NP_001177168 – actin-related protein 2/3 complex subunit 2, Sus scrofa

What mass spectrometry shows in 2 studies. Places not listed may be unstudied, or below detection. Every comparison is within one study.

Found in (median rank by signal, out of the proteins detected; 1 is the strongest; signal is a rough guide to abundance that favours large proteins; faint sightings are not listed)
- adenohypophysis	no. 510 of 2600 (1 study)
- liver	no. 580 of 1500 (1 study)

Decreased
- MIDY (mutant INS gene induced diabetes) vs wild type — liver of two-year-old female pigs — 1.5x (n=4)